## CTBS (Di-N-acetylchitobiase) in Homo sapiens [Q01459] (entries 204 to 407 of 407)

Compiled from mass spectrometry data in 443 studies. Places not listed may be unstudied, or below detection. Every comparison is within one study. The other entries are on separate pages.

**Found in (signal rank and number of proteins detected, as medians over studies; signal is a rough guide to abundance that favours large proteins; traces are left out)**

TEX cells | rank 4100 of 6800 (1 study)
pancreas | rank 4000 of 6200 (1 study)
giant cell tumor of bone cells | rank 4300 of 7000 (1 study)
SK-MEL-2 cells | rank 4100 of 6600 (1 study)
glioblastoma cells | rank 4800 of 8700 (2 studies, 3800 to 5700)
granulosa cells | rank 3900 of 5700 (1 study)
BT-20 cells | rank 4700 of 8100 (1 study)
liver endothelial cells | rank 4700 of 8400 (1 study)
THP-1 cells | rank 4000 of 6000 (1 study)
cardiac organoids | rank 4200 of 6600 (1 study)
endothelial colony forming cells | rank 4800 of 8300 (1 study)
esophagus | rank 4100 of 6000 (1 study)
PL-21 cells | rank 4000 of 5700 (1 study)
jejunal enteroids | rank 4300 of 6700 (1 study)
osteosarcoma cells | rank 4500 of 7100 (1 study)
organotypic epidermis | rank 4300 of 6700 (1 study)
HUVEC | rank 4900 of 8500 (3 studies, 3900 to 6400)
fibroblasts (Homo sapiens with Murine respirovirus) | rank 4600 of 7300 (1 study)
renal proximal tubular epithelial cells | rank 4700 of 7500 (1 study)
jejunal enterocytes | rank 4200 of 6200 (1 study)
H460 cells | rank 4400 of 6500 (1 study)
breast | rank 4700 of 7300 (1 study)
renal proximal tubular epithelial cells (Homo sapiens with BK polyomavirus) | rank 4700 of 7500 (1 study)
DAOY cells | rank 4600 of 7000 (1 study)
HT-1080 cells | rank 5000 of 8500 (2 studies, 4800 to 5300)
lung endothelial cells | rank 5100 of 8500 (1 study)
U937 cells | rank 4700 of 7300 (1 study)
aortic endothelial cells | rank 5100 of 8600 (1 study)
TT cells | rank 5000 of 8100 (1 study)
mammary xenograft tumor (Homo sapiens with Mus musculus) | rank 5000 of 8100 (1 study)
H441 cells | rank 4900 of 7600 (1 study)
K562 cells | rank 4800 of 7300 (3 studies, 4100 to 5500)
lymphoma cell lines | rank 5400 of 9100 (1 study)
head and neck squamous cell carcinoma tumor | rank 5400 of 9200 (1 study)
iPSC-derived cardiomyocytes | rank 5300 of 8800 (2 studies, 3800 to 6800)
kidney endothelial cells | rank 5300 of 8500 (1 study)
BT-549 cells | rank 4800 of 7000 (1 study)
urothelial cells | rank 5000 of 7500 (1 study)
hESC-derived organoids | rank 4900 of 7200 (1 study)
Merkel cell carcinoma xenograft tumor (Homo sapiens with Mus musculus) | rank 6000 of 11000 (1 study)
OV231 cells | rank 5000 of 7200 (1 study)
LS1034 cells | rank 5200 of 7900 (1 study)
urothelial cells (Homo sapiens with BK polyomavirus) | rank 5100 of 7500 (1 study)
RC-K8 cells | rank 5300 of 7800 (1 study)
OCI-Ly1 cells | rank 5400 of 7900 (1 study)
JJN-3 cells | rank 5600 of 8400 (1 study)
SNU-C5 cells | rank 5500 of 8000 (1 study)
SNU-C5 cells (Homo sapiens with Escherichia coli) | rank 6000 of 9100 (1 study)
brain endothelial cells | rank 5800 of 8500 (1 study)
MDA-MB-468 cells | rank 6800 of 11000 (1 study)
embryoid bodies | rank 6400 of 9500 (1 study)
induced pluripotent stem cells | rank 6400 of 9600 (1 study)
D283 Med cells | rank 6500 of 9600 (1 study)
LS180 cells | rank 6900 of 11000 (1 study)

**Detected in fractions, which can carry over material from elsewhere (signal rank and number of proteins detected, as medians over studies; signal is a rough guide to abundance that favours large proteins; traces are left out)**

PANC-1 cells, culture medium | rank 220 of 1600 (3 studies, 44 to 830)
blood plasma, depleted of abundant proteins | rank 190 of 1000 (8 studies, middle half 170 to 220)
blood serum, depleted of abundant proteins | rank 210 of 960 (4 studies, 200 to 220)
neutrophils, neutrophil extracellular traps | rank 180 of 640 (1 study)
cerebrospinal fluid, depleted of abundant proteins | rank 290 of 1400 (2 studies, 200 to 370)
primary NK cells, extracellular vesicles | rank 320 of 1700 (1 study)
MIA PaCa-2 cells, culture medium | rank 330 of 1900 (2 studies, 69 to 600)
BxPC-3 cells, culture medium | rank 400 of 2600 (1 study)
amniotic fluid, depleted of abundant proteins (Homo sapiens with Human cytomegalovirus) | rank 260 of 960 (1 study)
bone marrow mesenchymal stromal cells, culture medium | rank 390 of 1900 (1 study)
SUIT-2 cells, culture medium | rank 420 of 1900 (1 study)
colorectal cancer organoids, culture medium | rank 580 of 3700 (1 study)
AsPC-1 cells, culture medium | rank 360 of 1300 (1 study)
nasal epithelial cells, mucus | rank 640 of 4000 (1 study)
LS1034 cells, culture medium | rank 780 of 5700 (1 study)
K562 cells, lysosomes | rank 660 of 3700 (1 study)
bronchial epithelial cells, mucus | rank 800 of 4000 (1 study)
MDA-MB-231 cells, culture medium | rank 710 of 2700 (3 studies, 520 to 780)
pancreatic ductal adenocarcinoma cells, secretome | rank 770 of 3100 (1 study)
ASC52telo cells, extracellular vesicles | rank 870 of 3700 (1 study)
SW480 cells, culture medium | rank 1000 of 5100 (1 study)
A549 cells, late endosomes (Homo sapiens with Influenza A virus) | rank 1400 of 7200 (1 study)
engineered vascular tissue, soluble extract | rank 1900 of 8100 (1 study)

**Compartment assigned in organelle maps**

lysosome | U2OS cells, MRC-5 cells, HFFF2 cells, fibroblasts, liver, SGBS adipocytes, SGBS preadipocytes, A549 cells

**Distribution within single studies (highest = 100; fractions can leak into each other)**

HCC70 cells 100, HCC1937 cells 54, MCF7 cells 49, HCC1569 cells 41, down to BT-549 cells 28
HCC1419 cells 100, T47D cells 53, HCC38 cells 44, MCF7 cells 37, down to SUM149PT cells 25
HCC1937 cells 100, MDA-MB-231 cells 87, MDA-MB-453 cells 79, SUM185PE cells 77, down to BT-549 cells 34
Kupffer cells 100, hepatocytes 13, hepatic stellate cells 7, liver sinusoidal endothelial cells 2
foreskin fibroblasts 100, embryoid bodies 23, induced pluripotent stem cells 15
foreskin fibroblasts 100, embryoid bodies 53, embryonic stem cells 32
SK-MEL-3 cells 100, RPMI-7951 cells 45, SK-MEL-1 cells 41, G-361 cells 36, down to A375 cells 26
TALL-104 cells 100, COG-LL-355h cells 97, COG-LL-394h cells 80, TMD5 cells 54, down to NALM-6 cells 9
PANC-1 cells 100, HPAC cells 21, MIA PaCa-2 cells 18, AsPC-1 cells 12, down to SW1990 cells 1
LNCaP cells 100, Jurkat cells 18, HepG2 cells 10, GAMG cells 2, down to HEK293 cells 1
fractions of blood plasma: depleted of abundant proteins 100

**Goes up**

human 1BR3-hTERT immortalized fibroblasts | 6 Gy irradiation (48 h) vs untreated, in PBRM1 knockout cells | 2.7x (n=2)
human A431 epidermoid carcinoma cells | gefitinib (48 h) vs untreated, both with control siRNA | 1.6x (n=3)
serum from human adults depleted of abundant proteins | 4 months after COVID-19 vs acute phase | 1.7x (n=16)
engineered cardiac microtissues from human embryonic stem cell-derived cardiomyocytes and fibroblasts | hESC-macrophage engraftment vs no macrophages, day 3 | 2.5x (n=7)
engineered cardiac microtissues from human embryonic stem cell-derived cardiomyocytes and fibroblasts | hESC-macrophage engraftment vs no macrophages, day 14 | 3.6x (n=9)
human CD4+ T cells infected in vitro with wild-type HIV-1 | tazemetostat vs DMSO, wild-type HIV-1 infection | 1.9x (n=6)
cultured human cancer cells carrying mutant p53 R273H | p62 knockdown vs control shRNA | 1.7x (n=2)
cultured human cancer cells carrying mutant p53 R273H | p53 and p62 double knockdown vs control shRNA | 1.8x (n=2)
cultured human cells (FamC set) | Torin vs DMSO | 1.3x (n=4)
cultured human cells (FamB set) | Torin vs DMSO | 1.5x (n=4)
cultured human cells | FBL knockdown vs scrambled control, 96 h | 1.3x (n=3)
embryoid bodies differentiated from human hi12 iPSCs vs human hi12 induced pluripotent stem cells | embryoid bodies vs iPSCs | 1.4x (n=3)
embryoid bodies differentiated from human H9 embryonic stem cells vs human H9 embryonic stem cells | embryoid body differentiation vs undifferentiated stem cells | 1.6x (n=3)
embryoid bodies differentiated from human HS980 embryonic stem cells vs human HS980 embryonic stem cells | embryoid body differentiation vs undifferentiated stem cells | 1.4x (n=3)
human GSC456 glioblastoma stem cells | YRDC knockdown vs control knockdown, both in high threonine medium | 1.9x (n=4)
human HCC827 lung adenocarcinoma cells | gefitinib-resistant HCC827/GR vs parental HCC827 | 1.7x (n=3)
human HEK293 cells | COX6B1 knockout vs wild type | 1.9x (n=3)
human HEK293 cells | ATP5F1B knockout vs wild type | 2.6x (n=3)
human HEK293 cells | SDHA knockout vs control | 2.5x (n=3)
human HEK293 wild-type cells | hypoxia (1% O2, 1 week) vs normoxia (21% O2) | 1.7x (n=3)
human HEK293T cells | chronic heat stress 39 °C for 4 days vs 37 °C, wild type | 1.7x (n=3)
human HEK293T cells | chronic heat stress 39 °C for 4 days vs 37 °C, Hsp90α knockout | 2.4x (n=3)
human HEK293T cells | chronic heat stress 39 °C for 4 days vs 37 °C, Hsp90β knockout | 2.9x (n=3)
CD34-positive hematopoietic stem cells from mobilized peripheral blood of healthy donors, expanded in vitro | 14 days on 2D polystyrene vs day 0 | 2.5x (n=4)
CD34-positive hematopoietic stem cells from mobilized peripheral blood of healthy donors, expanded in vitro | 14 days on 3D PDMS scaffolds vs day 0 | 3x (n=4)
human HL-60 acute myeloid leukemia cells | venetoclax-azacitidine resistant subline vs parental | 2.5x (n=4)
human HL-60 clone 15 cells | sodium butyrate (0.5 mM, 5 days) vs undifferentiated | 1.6x (n=4)
human HT29 colorectal cancer cells | PHD2 and GSTP1 double knockout vs control | 3x (n=3)
NP-40-soluble fraction of human IMR90 lung fibroblasts | replicative senescent vs proliferative | 1.5x (n=4)
NP-40-soluble fraction of human IMR90 lung fibroblasts | replicative senescent vs proliferative, both ATP-supplemented | 1.6x (n=4)
proliferative early-passage human IMR90 lung fibroblasts | Inflachromene (5 days) vs untreated | 1.9x (n=3)
H9 human embryonic stem cells differentiating into induced neurons by NGN2 induction | day 2 vs day 0 of neuronal differentiation | 1.6x (n=2)
H9 human embryonic stem cells differentiating into induced neurons by NGN2 induction | day 4 vs day 0 of neuronal differentiation | 3.1x (n=2)
H9 human embryonic stem cells differentiating into induced neurons by NGN2 induction | day 6 vs day 0 of neuronal differentiation | 2.8x (n=2)
H9 human embryonic stem cells differentiating into induced neurons by NGN2 induction | day 8 vs day 0 of neuronal differentiation | 3.7x (n=2); this study has 2 more such comparisons
human iPSC-derived endothelial cells vs human induced pluripotent stem cells | iPSC-derived endothelial cells (day 21) vs undifferentiated iPSCs | 6.1x (n=3)
human induced pluripotent stem cells differentiated into keratinocytes in culture | day 17 of differentiation vs day 0 | 9.8x (n=5)
human Ff-I01 iPSCs differentiated into hepatocyte-like cells in 2D culture | day 4 of differentiation vs day 0 iPSCs | 1.6x (n=2)
human Ff-I01 iPSCs differentiated into hepatocyte-like cells in 2D culture | day 7 of differentiation vs day 0 iPSCs | 2x (n=3)
human Ff-I01 iPSCs differentiated into hepatocyte-like cells in 2D culture | day 9 of differentiation vs day 0 iPSCs | 3x (n=3)
human Ff-I01 iPSCs differentiated into hepatocyte-like cells in 2D culture | day 11 of differentiation vs day 0 iPSCs | 4.4x (n=3); this study has 3 more such comparisons
lysosomes isolated by Lyso-IP from human K562 CRISPRi cells (total lysosomal extract) | MYLIP knockdown vs non-targeting control | 1.5x (n=3)
human LNCaP prostate cancer cells vs human RWPE-1 benign prostate epithelial cells | LNCaP prostate cancer cells vs benign RWPE-1 cells, both in MEM | 7.4x (n=3)
human LNCaP cells grown in charcoal-stripped serum medium | 10 nM R1881 vs ethanol vehicle | 2x (n=3)
human LNCaP cells | compound T (48 h) vs DMSO | 1.8x (n=3)
human MCF-7 breast cancer cells FACS-sorted from 3D spheroids | co-culture with neural progenitor cells vs spheroids alone | 1.7x (n=4)
human MCF7 breast cancer cells | STARD7 shRNA knockdown vs control shRNA | 2.6x (n=3)
human MM.1S multiple myeloma cells | E14 (1 µM, 18 h) vs DMSO | 1.8x (n=4)
human MOLM-14 acute myeloid leukemia cells | 100 nM crenolanib vs DMSO control | 1.9x (n=3)
human MP41 uveal melanoma cells expressing Cas9 with a doxycycline-inducible CDS2 sgRNA | doxycycline-induced CDS2 knockout vs DMSO vehicle | 1.4x (n=3)
monocyte-derived myeloid cells from healthy human blood donors | CAF-induced MDSC vs immature dendritic cells | quantified only in CAF-induced MDSC (n=3)
human OMM2.5 uveal melanoma cells expressing Cas9 with a doxycycline-inducible CDS2 sgRNA | doxycycline-induced CDS2 knockout vs DMSO vehicle | 1.7x (n=3)
human PANC-1 pancreatic cancer cells | PRLX-93936 (500 nM, 10 h) vs DMSO | 1.6x (n=3)
pancreatic cells differentiated in vitro from human embryonic stem cell line HUES8 | day 59 duct-like organoids vs day 13 pancreatic progenitors | 1.5x (n=3)
human PaTu-8988T pancreatic cancer cells | 5 uM brequinar (24 h) vs DMSO | 1.5x (n=3)
conditioned medium of placenta-derived mesenchymal stromal cells from human donors | IL-1β priming vs unprimed | 1.9x (n=3)
human ReNcell neural stem cells differentiated into neurons | day 3 vs day 0 of neuronal induction, 2D culture | 2.3x (n=2)
human ReNcell neural stem cells differentiated into neurons | day 8 vs day 0 of neuronal induction, 2D culture | 4x (n=2)
human ReNcell neural stem cells differentiated into neurons | day 18 vs day 0 of neuronal induction, 2D culture | 5.4x (n=2)
human ReNcell neural stem cells differentiated into neurons | day 3 vs day 0 of neuronal induction, 3D culture | 2.3x (n=2); this study has 2 more such comparisons
whole saliva of adults aged 55-64 years | periodontitis vs periodontally healthy | 1.9x (n=15)
in vitro differentiated human SGBS adipocytes | 10 µM TBBPA vs DMSO (8 days) | 1.7x (n=4)
human SH-SY5Y neuroblastoma cells | retinoic acid in 10% FBS for 6 days vs undifferentiated | 5.1x (n=3)
human SH-SY5Y neuroblastoma cells | retinoic acid then retinoic acid plus TPA in 10% FBS for 6 days vs undifferentiated | 7.1x (n=3)
human SH-SY5Y neuroblastoma cells | retinoic acid in 3% FBS for 6 days vs undifferentiated | 3.8x (n=3)
human SH-SY5Y neuroblastoma cells | retinoic acid then retinoic acid plus TPA in 3% FBS for 6 days vs undifferentiated | 6.2x (n=3)
human SH-SY5Y neuroblastoma cells | differentiation for 10 days vs undifferentiated, wild type | 2x (n=3)
human SK-HEP-1 hepatocellular carcinoma cells | 3D culture vs 2D culture | 1.6x (n=4)
skin tape strips from adults with moderate-to-severe atopic dermatitis, abrocitinib arm | abrocitinib 4 weeks vs before treatment, lesional skin | 2.3x (n=11)
PMA-differentiated human THP-1 macrophages vs human THP-1 cells | PMA-differentiated M0 macrophages vs undifferentiated THP-1 monocytes | 2.1x (n=3)
human naive pluripotent stem cells differentiated in 2D culture toward trophectoderm | 2% DMSO vs N2B27 medium without DMSO | 2.2x
tissue-engineered human veins | reconditioning with whole blood vs decellularized | 4.6x (n=15)
secreted proteins in culture medium of human WI-26 fibroblasts | GRASP55 knockout vs wild type | 2.9x (n=4)
human WI-38 fibroblast cells | aging vs control | 2.3x

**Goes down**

primary B cells isolated from human peripheral blood and cultured | EBV infection (2 days) vs uninfected | 1.5x (n=3)
primary B cells isolated from human peripheral blood and cultured | EBV infection (4 days) vs uninfected | 2x (n=3)
primary B cells isolated from human peripheral blood and cultured | EBV infection (7 days) vs uninfected | 1.5x (n=3)
high-abundance-protein-depleted serum from adult humans | COVID-19 patients vs healthy controls | 1.4x (n=7)
human bone marrow-derived mesenchymal stromal cells expanded in culture | adipogenic differentiation (14 days) vs undifferentiated | 3.2x (n=5)
human Calu-3 cells | SARS-CoV-2 infection (24 h) vs mock | 1.4x (n=3)
human Calu-3 lung adenocarcinoma cells | alpha variant SARS-CoV-2 (7 days) vs not infected | 1.4x (n=3)
human HCT116 cells | indisulam (24 h) vs DMSO | 1.8x (n=6)
human Huh7 hepatoma cells | MERS-CoV infection (24 h) vs mock | 1.4x (n=3)
human induced pluripotent stem cells 201B7 vs human dermal fibroblasts HDF1388 in culture | iPSC 201B7 vs parental dermal fibroblasts | 8.3x (n=3)
human induced pluripotent stem cells differentiated into keratinocytes in culture | passage 0 vs day 17 of differentiation | 2.1x (n=5)
lysosomes isolated by Lyso-IP from human K562 CRISPRi cells (total lysosomal extract) | ATP6V1E1 knockdown vs non-targeting control | 3.7x (n=3)
human K562 chronic myeloid leukemia cells and their imatinib-resistant derivative ImR | imatinib-resistant ImR vs parental K562, both drug-free | 1.6x (n=4)
human KGN granulosa tumor cells | PUM2 siRNA vs non-targeting siRNA | 1.5x (n=3)
fresh-frozen tumour tissue from patients with liver or bile duct cancers | hepatocellular carcinoma vs intrahepatic cholangiocarcinoma on normal liver | 3.1x (n=6)
early-stage non-small cell lung cancer tumours | large cell neuroendocrine carcinoma vs adenocarcinoma | 1.5x (n=10)
IL-2 expanded human MAIT cells isolated from blood and cultured | stimulation (anti-CD3/CD28, IL-12, IL-18, 18 h) vs IL-2 only | 1.8x (n=4)
human MCF7 breast cancer cells | long-term estrogen deprivation vs parental regular medium | 1.9x (n=3)
serum-free culture medium of human MDA-MB-231 breast cancer cells | palbociclib (7 days) vs DMSO | 1.6x (n=3)
neutrophil extracellular traps released by human blood neutrophils | PAR2 agonist AC 264613 (100 µM, 3 h) vs untreated | 6.4x (n=3)
human induced pluripotent stem cell-derived retinal pigment epithelium monolayers | 48 h after enzymatic dissociation vs undissociated monolayer | 1.7x (n=3)
human RPE1 cells arrested in G1 with palbociclib | palbociclib alone (enlarged) vs palbociclib plus Torin1 for 6 days | 1.6x (n=3)
human RPE1 cells arrested in G1 with palbociclib | enlarged cells vs contact-inhibited cells, both in palbociclib for 6 days | 2.1x (n=3)
full-thickness skin biopsies from leg wounds of healthy older adults | 2 days after wounding vs 1 day after wounding | 1.8x (n=14)
full-thickness skin biopsies from leg wounds of healthy older adults | 7 days after wounding vs 1 day after wounding | 1.8x (n=14)
urine of adult people | CKD stage 5 vs healthy controls | 2.7x (n=6)
urine of adult people | CKD stage 5 vs CKD stage 1 | 3.9x (n=9)

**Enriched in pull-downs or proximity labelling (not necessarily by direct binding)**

human cerebrospinal fluid peptides in the flow-through of mixed-mode anion exchange glycopeptide enrichment | nanoparticle set B enrichment vs no nanoparticles | 3.9x (n=2)
lysosome immunoprecipitations from human 293T cells expressing tagged TMEM192 | TMEM192-3xHA vs TMEM192-2xFLAG IP, in parental cells | quantified only in PAR HA LysoIP (n=4)
lysosome immunoprecipitations from human 293T cells expressing tagged TMEM192 | TMEM192-3xHA vs TMEM192-2xFLAG IP, in TECPR2 mutant cells | 14x (n=4)
primary high-grade serous ovarian cancer cells derived from patient ascites and cultured ex vivo | 3D spheres enriched for cancer stem cells vs adherent 2D culture | 5.4x (n=10)

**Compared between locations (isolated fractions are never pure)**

Homo sapiens A549 cells | late vs early endosomes, infected without amphotericin B | 5.1x higher (n=3)
Homo sapiens CD4+ T cells | nucleus vs cytosol, resting cells | 3.8x lower (n=3)
Homo sapiens CD4+ T cells | membrane/organelle fraction vs cytosol, resting cells | 1.8x lower (n=3)
cortical brain tissue of healthy adult humans | isolated cerebral vessels vs bulk cortical tissue | 3.2x higher (n=4)
Homo sapiens cerebrospinal fluid | extracellular vesicles vs input CSF | 5.7x lower (n=2, technical repeats)
Homo sapiens | fibroblasts vs iPSCs | 6.5x higher (n=3)
Homo sapiens | foreskin fibroblasts vs H9 embryonic stem cells | 3x higher (n=3)
Homo sapiens | low-density vs normal-density neutrophils, both from G-CSF-treated donors | 3.8x lower (n=6)
Homo sapiens | ductal organoids vs exocrine tissue | 3.4x higher (n=2)
Homo sapiens | fibroblast-like synoviocytes vs mesenchymal stromal cells | 3x higher (n=5)